**Heat shock protein 27 (Hsp27), Drosophila melanogaster**

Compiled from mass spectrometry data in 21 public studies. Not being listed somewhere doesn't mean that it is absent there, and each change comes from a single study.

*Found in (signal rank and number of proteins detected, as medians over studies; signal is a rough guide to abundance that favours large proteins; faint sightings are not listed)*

  testis — no. 12 of 5700 (1 study)
  preblastoderm embryo extract — no. 46 of 2500 (1 study)
  embryo — no. 62 of 1600 (1 study)
  prepupa — no. 340 of 6900 (1 study)
  flight muscle — no. 310 of 2200 (1 study)
  larva — no. 840 of 5100 (2 studies, 400 to 1300)
  whole body — no. 770 of 3100 (3 studies, 500 to 910)
  head — no. 930 of 4600 (4 studies, 500 to 1700)
  trachea — no. 470 of 700 (1 study)
  S2 cells (Drosophila melanogaster with Cricket paralysis virus) — no. 740 of 1400 (1 study)
  S2 cells — no. 820 of 1400 (1 study)
  midgut — no. 1400 of 2400 (1 study)
  S2R+ cells — no. 2600 of 4200 (1 study)

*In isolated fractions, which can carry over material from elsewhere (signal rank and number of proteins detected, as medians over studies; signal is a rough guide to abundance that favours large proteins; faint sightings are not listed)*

  embryo, nuclear matrix — no. 22 of 1300 (1 study)
  embryo, nucleus — no. 440 of 3600 (1 study)
  Kc167 cells, nucleus — no. 730 of 3600 (1 study)

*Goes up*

  0 h RPF vs -4 h RPF — midguts of w1118 Drosophila melanogaster animals — 2.4x (n=4)

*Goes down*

  lgl mutant vs wild type, at 18 h — heads of adult Drosophila melanogaster — 2.6x (n=3)
  heterozygous dilp1 mutation vs mtDNA mutator alone — whole third instar Drosophila melanogaster larvae — 3.2x (n=4)

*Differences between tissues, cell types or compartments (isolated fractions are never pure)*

  jump muscle vs flight muscle — Drosophila melanogaster — 1.8x higher (n=2)